## S-Lactoylglutathione

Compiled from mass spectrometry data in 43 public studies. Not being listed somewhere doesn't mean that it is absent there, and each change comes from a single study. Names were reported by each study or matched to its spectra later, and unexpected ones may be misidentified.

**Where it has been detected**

  liver (Mus musculus); 6 studies
  gastrocnemius muscle (Mus musculus); 4 studies
  blood plasma (Homo sapiens); 3 studies
  red blood cells (Homo sapiens); 2 studies
  heart (Mus musculus); 2 studies
  right ventricle (Rattus norvegicus); 2 studies
  skeletal muscle (Bos taurus); 1 study
  larva (Danio rerio); 1 study
  fibroblasts (Homo sapiens); 1 study
  HK-2 cells (Homo sapiens); 1 study
  786-O cells (Homo sapiens); 1 study
  786-M1A cells (Homo sapiens); 1 study
  786-M2A cells (Homo sapiens); 1 study
  A549 cells (Homo sapiens); 1 study
  A549 cells (Homo sapiens with Rickettsia parkeri); 1 study
  JHOC-5 cells (Homo sapiens); 1 study
  lymphoblastoid cells (Homo sapiens); 1 study
  blood (Homo sapiens); 1 study
  IMR-90 cells (Homo sapiens); 1 study
  HEK293T cells (Homo sapiens); 1 study
  clear cell renal cell carcinoma (Homo sapiens); 1 study
  kidney (Homo sapiens); 1 study
  lung (Mus musculus); 1 study
  kidney (Mus musculus); 1 study
  duodenum (Mus musculus); 1 study
  intestinal epithelial cells (Mus musculus); 1 study
  kidney epithelial cells (Mus musculus); 1 study
  mesenchymal stem cells (Mus musculus); 1 study
  spleen B cells (Mus musculus); 1 study
  lung airways (Mus musculus); 1 study
  small intestine (Mus musculus); 1 study
  bone marrow-derived macrophages (Mus musculus); 1 study
  spleen (Mus musculus); 1 study
  3T3-L1 cells (Mus musculus); 1 study
  skeletal muscle (Oryctolagus cuniculus); 1 study
  infected red blood cells (Plasmodium falciparum with Homo sapiens); 1 study
  liver (Rattus norvegicus); 1 study
  hippocampus (Rattus norvegicus); 1 study

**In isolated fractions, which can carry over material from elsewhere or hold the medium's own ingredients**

  mesenchymal stem cells, cytosol (Mus musculus); 1 study
  mesenchymal stem cells, mitochondria (Mus musculus); 1 study

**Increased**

  intestinal epithelial cells from the proximal small intestine of adult Dars2 fl/fl mice; Dars2 knockout vs control, both Dars2 fl/fl mice given tamoxifen: 67-fold (n=8)
  Fh1 floxed mouse kidney epithelial cells expressing Cas9; Fh1 knockout vs Fh1 floxed, both with Cas9 only: 5.7-fold (n=3)
  liver of adult mice; iron dextran infusion vs saline infusion, without irradiation: 2.2-fold (n=4)
  microdissected lung airways of adult female BALB/c mice; house dust mite sensitization vs saline, filtered air: 1.8-fold (n=8)
  cooked pectoralis profundus muscle of Black Angus cattle; pasture-finished vs grain-finished: 1.8-fold (n=18)
  spleen of aged C57BL/6 mice; Berkeley sickle cell disease model vs wild type: 1.7-fold (n=8)

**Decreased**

  mouse 3T3-L1 cells; MDI differentiation day 8 vs undifferentiated: 2.7-fold (n=3)
  gastrocnemius muscle of 11-week-old male C57BL/6J mice; 7 days hindlimb immobilization vs control: 1.6-fold (n=4)
  lungs of 10-week-old female WT C57BL/6J mice; ozone (2 ppm, 3 h) vs room air in WT mice: 3-fold (n=8)